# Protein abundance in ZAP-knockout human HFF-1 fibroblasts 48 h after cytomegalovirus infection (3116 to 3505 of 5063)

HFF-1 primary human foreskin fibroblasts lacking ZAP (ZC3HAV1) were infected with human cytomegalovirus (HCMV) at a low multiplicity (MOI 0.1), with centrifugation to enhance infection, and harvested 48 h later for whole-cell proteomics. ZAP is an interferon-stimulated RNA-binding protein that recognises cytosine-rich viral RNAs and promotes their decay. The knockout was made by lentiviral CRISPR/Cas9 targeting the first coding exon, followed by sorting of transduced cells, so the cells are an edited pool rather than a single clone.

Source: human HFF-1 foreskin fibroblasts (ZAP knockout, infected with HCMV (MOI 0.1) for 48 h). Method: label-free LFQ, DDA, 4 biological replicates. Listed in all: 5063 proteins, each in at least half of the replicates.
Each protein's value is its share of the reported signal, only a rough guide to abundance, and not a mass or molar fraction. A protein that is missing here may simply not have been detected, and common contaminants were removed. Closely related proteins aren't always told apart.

* NBN Nibrin: 21 ppm
* PNPO Pyridoxine-5'-phosphate oxidase: 21 ppm
* SH3GLB2 Endophilin-B2: 21 ppm
* CCNK Cyclin-K: 21 ppm
* PROCR Endothelial protein C receptor: 21 ppm
* TRPM4 Transient receptor potential cation channel subfamily M member 4: 21 ppm
* MRPL23 Large ribosomal subunit protein uL23m: 21 ppm
* CDCP1 CUB domain-containing protein 1: 21 ppm
* DCTN5 Dynactin subunit 5: 21 ppm
* TCEAL3/TCEAL5 Transcription elongation factor A protein-like 3: 21 ppm
* RABEP2 Rab GTPase-binding effector protein 2: 20 ppm
* TNFRSF10D Tumor necrosis factor receptor superfamily member 10D: 20 ppm
* RRM2B Ribonucleoside-diphosphate reductase subunit M2 B: 20 ppm
* EXOSC6 Exosome complex component MTR3: 20 ppm
* DEGS1 Sphingolipid delta(4)-desaturase DES1: 20 ppm
* VMP1 Vacuole membrane protein 1: 20 ppm
* UPF2 Regulator of nonsense transcripts 2: 20 ppm
* IFI44 Interferon-induced protein 44: 20 ppm
* CEPT1 Choline/ethanolaminephosphotransferase 1: 20 ppm
* PPP4R1 Serine/threonine-protein phosphatase 4 regulatory subunit 1: 20 ppm
* GMPR2 GMP reductase 2: 20 ppm
* TMEM131 Transmembrane protein 131: 20 ppm
* PIP4K2B Phosphatidylinositol 5-phosphate 4-kinase type-2 beta: 20 ppm
* NR3C1 Glucocorticoid receptor: 20 ppm
* TIMM8A Mitochondrial import inner membrane translocase subunit Tim8 A: 20 ppm, detected in 3 of 4
* ATP11C Phospholipid-transporting ATPase IG: 20 ppm
* TAOK1 Serine/threonine-protein kinase TAO1: 20 ppm
* MEPCE 7SK snRNA methylphosphate capping enzyme: 20 ppm
* COL7A1 Collagen alpha-1(VII) chain: 20 ppm
* C11orf68 UPF0696 protein C11orf68: 20 ppm
* MRPL17 Large ribosomal subunit protein bL17m: 20 ppm
* ACSF3 Malonate--CoA ligase ACSF3, mitochondrial: 20 ppm
* KRT19 Keratin, type I cytoskeletal 19: 20 ppm
* MT-ATP6 ATP synthase F(0) complex subunit a: 20 ppm, detected in 2 of 4
* PFDN4 Prefoldin subunit 4: 20 ppm
* FAM114A2 Protein FAM114A2: 20 ppm
* YIPF3 Protein YIPF3: 20 ppm
* ARHGEF40 Rho guanine nucleotide exchange factor 40: 20 ppm
* VPS53 Vacuolar protein sorting-associated protein 53 homolog: 20 ppm
* CRELD2 Protein disulfide isomerase CRELD2: 20 ppm
* STX18 Syntaxin-18: 20 ppm
* ARMC10 Armadillo repeat-containing protein 10: 20 ppm
* SMARCC1 SWI/SNF complex subunit SMARCC1: 20 ppm
* POGZ Pogo transposable element with ZNF domain: 20 ppm
* STRIP1 Striatin-interacting protein 1: 20 ppm
* TRMT1 tRNA (guanine(26)-N(2))-dimethyltransferase: 20 ppm
* CHMP5 Charged multivesicular body protein 5: 20 ppm
* CDK4 Cyclin-dependent kinase 4: 20 ppm
* HEXIM1 Protein HEXIM1: 20 ppm
* TIMMDC1 Complex I assembly factor TIMMDC1, mitochondrial: 20 ppm
* IRF2BPL Probable E3 ubiquitin-protein ligase IRF2BPL: 20 ppm
* PEF1 Peflin: 20 ppm, detected in 3 of 4
* EXOSC9 Exosome complex component RRP45: 20 ppm, detected in 3 of 4
* PEAK1 Inactive tyrosine-protein kinase PEAK1: 20 ppm
* VPS33A Vacuolar protein sorting-associated protein 33A: 20 ppm
* ENY2 Transcription and mRNA export factor ENY2: 20 ppm
* LRRC8C Volume-regulated anion channel subunit LRRC8C: 20 ppm
* TRHDE Thyrotropin-releasing hormone-degrading ectoenzyme: 20 ppm
* GCDH Glutaryl-CoA dehydrogenase, mitochondrial: 20 ppm
* IGBP1 Immunoglobulin-binding protein 1: 20 ppm
* COG7 Conserved oligomeric Golgi complex subunit 7: 20 ppm
* GIGYF1 GRB10-interacting GYF protein 1: 20 ppm
* TXNDC9 Thioredoxin domain-containing protein 9: 20 ppm
* KHDRBS3 KH domain-containing, RNA-binding, signal transduction-associated protein 3: 20 ppm
* TIMM23/TIMM23B Mitochondrial import inner membrane translocase subunit Tim23: 20 ppm
* AKAP8L A-kinase anchor protein 8-like: 20 ppm
* PDLIM2 PDZ and LIM domain protein 2: 20 ppm
* PAWR PRKC apoptosis WT1 regulator protein: 20 ppm
* EIF2D Eukaryotic translation initiation factor 2D: 20 ppm
* MGST3 Glutathione S-transferase 3, mitochondrial: 20 ppm
* ALG11 GDP-Man:Man(3)GlcNAc(2)-PP-Dol alpha-1,2-mannosyltransferase: 20 ppm
* FAR1 Fatty acyl-CoA reductase 1: 20 ppm
* ANTXR2 Anthrax toxin receptor 2: 20 ppm
* LRBA Lipopolysaccharide-responsive and beige-like anchor protein: 20 ppm
* COBLL1 Cordon-bleu protein-like 1: 20 ppm
* COMMD8 COMM domain-containing protein 8: 20 ppm
* CALCOCO1 Calcium-binding and coiled-coil domain-containing protein 1: 20 ppm
* CD2BP2 CD2 antigen cytoplasmic tail-binding protein 2: 20 ppm
* PNKP Bifunctional polynucleotide phosphatase/kinase: 20 ppm
* MED16 Mediator of RNA polymerase II transcription subunit 16: 20 ppm
* NOL7 U3 small nucleolar RNA-associated protein NOL7: 20 ppm
* NUDT16 U8 snoRNA-decapping enzyme: 20 ppm
* PRXL2A Peroxiredoxin-like 2A: 20 ppm
* SCAF4 SR-related and CTD-associated factor 4: 20 ppm
* PIP4K2C Phosphatidylinositol 5-phosphate 4-kinase type-2 gamma: 20 ppm
* PRKG1 cGMP-dependent protein kinase 1: 20 ppm
* CHCHD2/CHCHD2P9 Coiled-coil-helix-coiled-coil-helix domain-containing protein 2: 20 ppm, detected in 3 of 4
* VPS50 Syndetin: 20 ppm
* OTUD4 OTU domain-containing protein 4: 20 ppm
* STK38 Serine/threonine-protein kinase 38: 20 ppm
* SLC30A1 Proton-coupled zinc antiporter SLC30A1: 20 ppm
* SYAP1 Synapse-associated protein 1: 20 ppm
* NQO2 Ribosyldihydronicotinamide dehydrogenase [quinone]: 20 ppm
* BCKDHA 2-oxoisovalerate dehydrogenase subunit alpha, mitochondrial: 19 ppm
* TRMT5 tRNA (guanine(37)-N(1))-methyltransferase: 19 ppm
* STAMBP STAM-binding protein: 19 ppm
* FADS3 Fatty acid desaturase 3: 19 ppm
* MYEF2 Myelin expression factor 2: 19 ppm
* RHOT1 Mitochondrial Rho GTPase 1: 19 ppm
* PSMG1 Proteasome assembly chaperone 1: 19 ppm
* TMEM256 Transmembrane protein 256: 19 ppm
* MYCBP c-Myc-binding protein: 19 ppm
* RRP15 RRP15-like protein: 19 ppm
* INTS7 Integrator complex subunit 7: 19 ppm
* FUT8 Alpha-(1,6)-fucosyltransferase: 19 ppm
* NRM Nurim: 19 ppm
* MRPL57 Large ribosomal subunit protein mL63: 19 ppm
* F13A1 Coagulation factor XIII A chain: 19 ppm
* MAPRE2 Microtubule-associated protein RP/EB family member 2: 19 ppm
* EEFSEC Selenocysteine-specific elongation factor: 19 ppm
* ADI1 Acireductone dioxygenase: 19 ppm
* GALNT5 Polypeptide N-acetylgalactosaminyltransferase 5: 19 ppm
* RETREG3 Reticulophagy regulator 3: 19 ppm
* KDM3B Lysine-specific demethylase 3B: 19 ppm
* CENPF Centromere protein F: 19 ppm
* UBE2O (E3-independent) E2 ubiquitin-conjugating enzyme: 19 ppm
* SYNJ2 Synaptojanin-2: 19 ppm
* INTS13 Integrator complex subunit 13: 19 ppm
* GABARAPL2 Gamma-aminobutyric acid receptor-associated protein-like 2: 19 ppm
* NOP16 Nucleolar protein 16: 19 ppm
* TKFC Triokinase/FMN cyclase: 19 ppm
* COPS7B COP9 signalosome complex subunit 7b: 19 ppm
* TBC1D10A TBC1 domain family member 10A: 19 ppm
* PLEKHA5 Pleckstrin homology domain-containing family A member 5: 19 ppm, detected in 3 of 4
* WDR6 tRNA (34-2'-O)-methyltransferase regulator WDR6: 19 ppm
* GRWD1 Glutamate-rich WD repeat-containing protein 1: 19 ppm
* ITM2B Integral membrane protein 2B: 19 ppm
* FAT4 Protocadherin Fat 4: 19 ppm, detected in 3 of 4
* FBLN1 Fibulin-1: 19 ppm
* CTSK Cathepsin K: 19 ppm
* ARB2A Cotranscriptional regulator ARB2A: 19 ppm, detected in 3 of 4
* HDHD5 Haloacid dehalogenase-like hydrolase domain-containing 5: 19 ppm
* WDR75 WD repeat-containing protein 75: 19 ppm
* PLPP1 Phospholipid phosphatase 1: 19 ppm, detected in 3 of 4
* ZNFX1 NFX1-type zinc finger-containing protein 1: 19 ppm
* AKAP13 A-kinase anchor protein 13: 19 ppm
* CWC15 Spliceosome-associated protein CWC15 homolog: 19 ppm
* GM2A Ganglioside GM2 activator: 19 ppm
* NFIC Nuclear factor 1 C-type: 19 ppm
* ADISSP Adipose-secreted signaling protein: 19 ppm
* MED27 Mediator of RNA polymerase II transcription subunit 27: 19 ppm
* EED Polycomb protein EED: 19 ppm
* CHMP4A Charged multivesicular body protein 4a: 19 ppm
* RBM42 RNA-binding protein 42: 19 ppm
* MRPS6 Small ribosomal subunit protein bS6m: 19 ppm
* EPG5 Ectopic P granules protein 5 homolog: 19 ppm
* POGLUT2 Protein O-glucosyltransferase 2: 19 ppm
* CCDC51 Mitochondrial potassium channel: 19 ppm
* GRIPAP1 GRIP1-associated protein 1: 19 ppm
* USP8 Ubiquitin carboxyl-terminal hydrolase 8: 19 ppm
* TBC1D15 TBC1 domain family member 15: 19 ppm
* WDHD1 WD repeat and HMG-box DNA-binding protein 1: 19 ppm
* RBM22 Pre-mRNA-splicing factor RBM22: 19 ppm
* RBBP6 E3 ubiquitin-protein ligase RBBP6: 19 ppm
* PCYT2 Ethanolamine-phosphate cytidylyltransferase: 19 ppm
* UFC1 Ubiquitin-fold modifier-conjugating enzyme 1: 19 ppm
* NDUFAF4 NADH dehydrogenase [ubiquinone] 1 alpha subcomplex assembly factor 4: 19 ppm
* SEPTIN6 Septin-6: 19 ppm
* ABI2 Abl interactor 2: 19 ppm
* PRKCD Protein kinase C delta type: 18 ppm
* FLT1 Vascular endothelial growth factor receptor 1: 18 ppm
* KIF22 Kinesin-like protein KIF22: 18 ppm
* SRPK2 SRSF protein kinase 2: 18 ppm
* SHC1 SHC-transforming protein 1: 18 ppm
* MRPS33 Small ribosomal subunit protein mS33: 18 ppm
* CDK5RAP1 Mitochondrial tRNA methylthiotransferase CDK5RAP1: 18 ppm, detected in 3 of 4
* CST3 Cystatin-C: 18 ppm
* RPL36AL Ribosomal protein eL42-like: 18 ppm
* OSGEP tRNA N6-adenosine threonylcarbamoyltransferase: 18 ppm
* LSM12 Protein LSM12: 18 ppm
* MCAM Cell surface glycoprotein MUC18: 18 ppm
* BAZ1A Bromodomain adjacent to zinc finger domain protein 1A: 18 ppm
* IRAK4 Interleukin-1 receptor-associated kinase 4: 18 ppm
* UAP1L1 UDP-N-acetylhexosamine pyrophosphorylase-like protein 1: 18 ppm
* PIGG GPI ethanolamine phosphate transferase 2, catalytic subunit: 18 ppm
* RNF2 E3 ubiquitin-protein ligase RING2: 18 ppm
* OGA Protein O-GlcNAcase: 18 ppm
* CHMP1B Charged multivesicular body protein 1b: 18 ppm
* SNAP29 Synaptosomal-associated protein 29: 18 ppm
* ANTXR1 Anthrax toxin receptor 1: 18 ppm
* USE1 Vesicle transport protein USE1: 18 ppm
* GLIPR2 Golgi-associated plant pathogenesis-related protein 1: 18 ppm
* THYN1 Thymocyte nuclear protein 1: 18 ppm
* ZC3HAV1L Zinc finger CCCH-type antiviral protein 1-like: 18 ppm, detected in 3 of 4
* GTF2B Transcription initiation factor IIB: 18 ppm
* USP11 Ubiquitin carboxyl-terminal hydrolase 11: 18 ppm
* LMCD1 LIM and cysteine-rich domains protein 1: 18 ppm
* TMEM192 Transmembrane protein 192: 18 ppm
* GET4 Golgi to ER traffic protein 4 homolog: 18 ppm
* EMC4 ER membrane protein complex subunit 4: 18 ppm
* RAB9A Ras-related protein Rab-9A: 18 ppm
* ZC3H7A Zinc finger CCCH domain-containing protein 7A: 18 ppm
* SELENOF Selenoprotein F: 18 ppm
* ISY1 Pre-mRNA-splicing factor ISY1 homolog: 18 ppm
* SPAG7 Sperm-associated antigen 7: 18 ppm
* CSNK1D Casein kinase I isoform delta: 18 ppm
* RPRD2 Regulation of nuclear pre-mRNA domain-containing protein 2: 18 ppm
* PAK1IP1 p21-activated protein kinase-interacting protein 1: 18 ppm
* KRT8 Keratin, type II cytoskeletal 8: 18 ppm, detected in 3 of 4
* COPZ2 Coatomer subunit zeta-2: 18 ppm
* CBS Cystathionine beta-synthase: 18 ppm
* RABL6 Rab-like protein 6: 18 ppm
* TBC1D5 TBC1 domain family member 5: 18 ppm
* ACOT8 Acyl-coenzyme A thioesterase 8: 18 ppm
* RANBP9 Ran-binding protein 9: 18 ppm
* RAD21 Double-strand-break repair protein rad21 homolog: 18 ppm
* SNTB1 Beta-1-syntrophin: 18 ppm
* SNX4 Sorting nexin-4: 18 ppm
* SEMA7A Semaphorin-7A: 18 ppm
* CCDC90B Coiled-coil domain-containing protein 90B, mitochondrial: 18 ppm
* SLC44A2 Choline transporter-like protein 2: 18 ppm
* SIRPA/SIRPB1 Tyrosine-protein phosphatase non-receptor type substrate 1: 18 ppm
* SAMD9L Sterile alpha motif domain-containing protein 9-like: 18 ppm
* CDC42EP1 Cdc42 effector protein 1: 18 ppm
* IKBKG NF-kappa-B essential modulator: 18 ppm
* PPP2R5C Serine/threonine-protein phosphatase 2A 56 kDa regulatory subunit gamma isoform: 18 ppm
* VPS37A Vacuolar protein sorting-associated protein 37A: 18 ppm
* GNPAT Dihydroxyacetone phosphate acyltransferase: 18 ppm
* GGT7 Glutathione hydrolase 7: 18 ppm
* ZC3H15 Zinc finger CCCH domain-containing protein 15: 18 ppm
* CLMP CXADR-like membrane protein: 18 ppm
* ARHGEF12 Rho guanine nucleotide exchange factor 12: 18 ppm
* CTIF CBP80/20-dependent translation initiation factor: 18 ppm
* RBBP5 Retinoblastoma-binding protein 5: 18 ppm
* TUBGCP3 Gamma-tubulin complex component 3: 18 ppm
* UCK2 Uridine-cytidine kinase 2: 18 ppm
* BOLA2 BolA-like protein 2: 18 ppm
* UTP11 Probable U3 small nucleolar RNA-associated protein 11: 18 ppm
* ITCH E3 ubiquitin-protein ligase Itchy homolog: 18 ppm
* REPS1 RalBP1-associated Eps domain-containing protein 1: 18 ppm
* ALG8 Dolichyl pyrophosphate Glc1Man9GlcNAc2 alpha-1,3-glucosyltransferase: 18 ppm
* WDR33 pre-mRNA 3' end processing protein WDR33: 17 ppm
* C1orf198 Uncharacterized protein C1orf198: 17 ppm
* MIEN1 Migration and invasion enhancer 1: 17 ppm
* ENSA Alpha-endosulfine: 17 ppm
* MFF Mitochondrial fission factor: 17 ppm
* FAM177A1 Protein FAM177A1: 17 ppm
* NRAS GTPase NRas: 17 ppm
* INTS6 Integrator complex subunit 6: 17 ppm
* RFC1 Replication factor C subunit 1: 17 ppm
* MTCL1 Microtubule cross-linking factor 1: 17 ppm
* BABAM2 BRISC and BRCA1-A complex member 2: 17 ppm
* PTPN9 Tyrosine-protein phosphatase non-receptor type 9: 17 ppm
* CAMK1 Calcium/calmodulin-dependent protein kinase type 1: 17 ppm
* TFB2M Dimethyladenosine transferase 2, mitochondrial: 17 ppm
* PSMG3 Proteasome assembly chaperone 3: 17 ppm
* KNTC1 Kinetochore-associated protein 1: 17 ppm
* DDAH2 Putative hydrolase DDAH2: 17 ppm
* USP24 Ubiquitin carboxyl-terminal hydrolase 24: 17 ppm
* PDE5A cGMP-specific 3',5'-cyclic phosphodiesterase: 17 ppm
* ESF1 ESF1 homolog: 17 ppm
* EML3 Echinoderm microtubule-associated protein-like 3: 17 ppm
* STAG2 Cohesin subunit SA-2: 17 ppm
* MICU2 Calcium uptake protein 2, mitochondrial: 17 ppm
* VMA21 Vacuolar ATPase assembly integral membrane protein VMA21: 17 ppm, detected in 3 of 4
* RRP7A Ribosomal RNA-processing protein 7 homolog A: 17 ppm
* DCTN6 Dynactin subunit 6: 17 ppm
* C1GALT1 Glycoprotein-N-acetylgalactosamine 3-beta-galactosyltransferase 1: 17 ppm
* AURKB Aurora kinase B: 17 ppm
* PPP1R21 Protein phosphatase 1 regulatory subunit 21: 17 ppm
* KIAA2013 Uncharacterized protein KIAA2013: 17 ppm
* ARMCX2 Armadillo repeat-containing X-linked protein 2: 17 ppm
* RAPH1 Ras-associated and pleckstrin homology domains-containing protein 1: 17 ppm
* BIRC6 Dual E2 ubiquitin-conjugating enzyme/E3 ubiquitin-protein ligase BIRC6: 17 ppm
* TRIM26 Tripartite motif-containing protein 26: 17 ppm
* HEATR5B HEAT repeat-containing protein 5B: 17 ppm
* DRAP1 Dr1-associated corepressor: 17 ppm, detected in 2 of 4
* B3GAT3 Galactosylgalactosylxylosylprotein 3-beta-glucuronosyltransferase 3: 17 ppm
* ZC3H18 Zinc finger CCCH domain-containing protein 18: 17 ppm
* TRMT6 tRNA (adenine(58)-N(1))-methyltransferase non-catalytic subunit TRM6: 17 ppm
* CALCOCO2 Calcium-binding and coiled-coil domain-containing protein 2: 17 ppm
* NHP2 H/ACA ribonucleoprotein complex subunit 2: 17 ppm
* POLR2J3/POLR2J2/POLR2J DNA-directed RNA polymerase II subunit RPB11-b2: 17 ppm
* LMAN2L VIP36-like protein: 17 ppm
* NIPSNAP2 Protein NipSnap homolog 2: 17 ppm
* ADAM9 Disintegrin and metalloproteinase domain-containing protein 9: 17 ppm
* RARS2 Probable arginine--tRNA ligase, mitochondrial: 17 ppm
* PARD3 Partitioning defective 3 homolog: 17 ppm
* NDC1 Nucleoporin NDC1: 17 ppm
* DHRS1 Dehydrogenase/reductase SDR family member 1: 17 ppm
* PANK4 4'-phosphopantetheine phosphatase: 17 ppm
* TAMM41 Phosphatidate cytidylyltransferase, mitochondrial: 17 ppm
* SULF1 Extracellular sulfatase Sulf-1: 17 ppm
* FAM234A Protein FAM234A: 17 ppm
* GMDS GDP-mannose 4,6 dehydratase: 17 ppm
* ANKRD28 Serine/threonine-protein phosphatase 6 regulatory ankyrin repeat subunit A: 17 ppm
* SMNDC1 Survival of motor neuron-related-splicing factor 30: 17 ppm
* SUSD2 Sushi domain-containing protein 2: 17 ppm, detected in 3 of 4
* MDN1 Midasin: 17 ppm
* ARRB1 Beta-arrestin-1: 17 ppm
* ALDH16A1 Aldehyde dehydrogenase family 16 member A1: 17 ppm
* MRPS10 Small ribosomal subunit protein uS10m: 17 ppm
* MYCBP2 E3 ubiquitin-protein ligase MYCBP2: 17 ppm
* PPP1R2/PPP1R2B Protein phosphatase inhibitor 2: 17 ppm
* TIMM10 Mitochondrial import inner membrane translocase subunit Tim10: 17 ppm
* LANCL2 LanC-like protein 2: 17 ppm
* USP18 Ubl carboxyl-terminal hydrolase 18: 17 ppm, detected in 3 of 4
* TOMM5 Mitochondrial import receptor subunit TOM5 homolog: 17 ppm
* PGM2L1 Glucose 1,6-bisphosphate synthase: 17 ppm
* AAMDC Mth938 domain-containing protein: 17 ppm
* HS1BP3 HCLS1-binding protein 3: 17 ppm
* PARP12 Protein mono-ADP-ribosyltransferase PARP12: 17 ppm
* CIAO2B Cytosolic iron-sulfur assembly component 2B: 17 ppm
* CDC40 Pre-mRNA-processing factor 17: 17 ppm
* POM121C Nuclear envelope pore membrane protein POM 121C: 17 ppm
* ACTR10 Actin-related protein 10: 17 ppm
* FAM136A Protein FAM136A: 17 ppm
* PRC1 Protein regulator of cytokinesis 1: 17 ppm
* MAK16 Protein MAK16 homolog: 17 ppm
* MED24 Mediator of RNA polymerase II transcription subunit 24: 17 ppm
* SETD3 Actin-histidine N-methyltransferase: 17 ppm
* COX6B1 Cytochrome c oxidase subunit 6B1: 17 ppm
* MRPL2 Large ribosomal subunit protein uL2m: 17 ppm
* RPE/RPEL1 Ribulose-phosphate 3-epimerase: 17 ppm
* MMP3 Stromelysin-1: 17 ppm
* GULP1 PTB domain-containing engulfment adapter protein 1: 17 ppm
* MAP4K5 Mitogen-activated protein kinase kinase kinase kinase 5: 17 ppm
* TPMT Thiopurine S-methyltransferase: 17 ppm
* HTRA1 Serine protease HTRA1: 16 ppm
* METTL3 N(6)-adenosine-methyltransferase catalytic subunit METTL3: 16 ppm
* GALNT6 Polypeptide N-acetylgalactosaminyltransferase 6: 16 ppm
* TRIM5 Tripartite motif-containing protein 5: 16 ppm, detected in 3 of 4
* BTN2A1 Butyrophilin subfamily 2 member A1: 16 ppm
* SLC25A25 Mitochondrial adenyl nucleotide antiporter SLC25A25: 16 ppm
* CCPG1 Cell cycle progression protein 1: 16 ppm
* RAB3A Ras-related protein Rab-3A: 16 ppm, detected in 3 of 4
* TRIM32 E3 ubiquitin-protein ligase TRIM32: 16 ppm
* PIK3C3 Phosphatidylinositol 3-kinase catalytic subunit type 3: 16 ppm
* EXT2 Exostosin-2: 16 ppm
* MORF4L2 Mortality factor 4-like protein 2: 16 ppm
* DBR1 Lariat debranching enzyme: 16 ppm, detected in 3 of 4
* ABCB10 ATP-binding cassette sub-family B member 10, mitochondrial: 16 ppm
* PKN1 Serine/threonine-protein kinase N1: 16 ppm
* DNM1 Dynamin-1: 16 ppm
* MRPS18B Small ribosomal subunit protein mS40: 16 ppm
* ISCU Iron-sulfur cluster assembly enzyme ISCU: 16 ppm, detected in 3 of 4
* PPM1B Protein phosphatase 1B: 16 ppm, detected in 3 of 4
* ZRANB2 Zinc finger Ran-binding domain-containing protein 2: 16 ppm
* TBK1 Serine/threonine-protein kinase TBK1: 16 ppm
* NARS2 Asparaginyl-tRNA synthetase: 16 ppm
* PMVK Phosphomevalonate kinase: 16 ppm
* PIP4K2A Phosphatidylinositol 5-phosphate 4-kinase type-2 alpha: 16 ppm
* IFT25 Intraflagellar transport protein 25 homolog: 16 ppm
* MT-ND4 NADH-ubiquinone oxidoreductase chain 4: 16 ppm
* HOMER3 Homer protein homolog 3: 16 ppm
* ASL Argininosuccinate lyase: 16 ppm
* ALKBH5 RNA demethylase ALKBH5: 16 ppm
* H1-3 Histone H1.3: 16 ppm
* TFB1M Dimethyladenosine transferase 1, mitochondrial: 16 ppm
* DDX52 Probable ATP-dependent RNA helicase DDX52: 16 ppm
* FADD FAS-associated death domain protein: 16 ppm
* PHAX Phosphorylated adapter RNA export protein: 16 ppm
* CCDC88A Girdin: 16 ppm
* ARHGEF18 Rho guanine nucleotide exchange factor 18: 16 ppm
* CCDC25 Coiled-coil domain-containing protein 25: 16 ppm
* NUDT9 ADP-ribose pyrophosphatase, mitochondrial: 16 ppm
* PPP4R2 Serine/threonine-protein phosphatase 4 regulatory subunit 2: 16 ppm
* PCCB Propionyl-CoA carboxylase beta chain, mitochondrial: 16 ppm
* NPEPL1 Probable aminopeptidase NPEPL1: 16 ppm
* HLA-F HLA class I histocompatibility antigen, alpha chain F: 16 ppm
* ZDHHC5 Palmitoyltransferase ZDHHC5: 16 ppm
* SHOC2 Leucine-rich repeat protein SHOC-2: 16 ppm
* ORMDL3 ORM1-like protein 3: 16 ppm
* LXN Latexin: 16 ppm
* PBRM1 Protein polybromo-1: 16 ppm
* WDR77 Methylosome protein WDR77: 16 ppm
* UBE3A Ubiquitin-protein ligase E3A: 16 ppm
* SPG7 Mitochondrial inner membrane m-AAA protease component paraplegin: 16 ppm
* CHMP3 Charged multivesicular body protein 3: 16 ppm
* TRIM3 Tripartite motif-containing protein 3: 16 ppm
* ABRACL Costars family protein ABRACL: 16 ppm
* KCMF1 E3 ubiquitin-protein ligase KCMF1: 16 ppm
* ZNF598 E3 ubiquitin-protein ligase ZNF598: 16 ppm
* SPRYD7 SPRY domain-containing protein 7: 16 ppm
* DIAPH3 Protein diaphanous homolog 3: 16 ppm
* SLC29A1 Equilibrative nucleoside transporter 1: 16 ppm, detected in 3 of 4
* SHCBP1 SHC SH2 domain-binding protein 1: 16 ppm
* IRF2BP2 Interferon regulatory factor 2-binding protein 2: 16 ppm
* RAB12 Ras-related protein Rab-12: 16 ppm
* VPS51 Vacuolar protein sorting-associated protein 51 homolog: 16 ppm
* PRNP Major prion protein: 16 ppm
* CAPN5 Calpain-5: 16 ppm
* TRIP4 Activating signal cointegrator 1: 16 ppm
* FHL3 Four and a half LIM domains protein 3: 16 ppm
* TRADD Tumor necrosis factor receptor type 1-associated DEATH domain protein: 16 ppm
* TMEM62 Transmembrane protein 62: 15 ppm
* TSC2 Tuberin: 15 ppm
* THOC3 THO complex subunit 3: 15 ppm
* NMD3 60S ribosomal export protein NMD3: 15 ppm
* EMILIN2 EMILIN-2: 15 ppm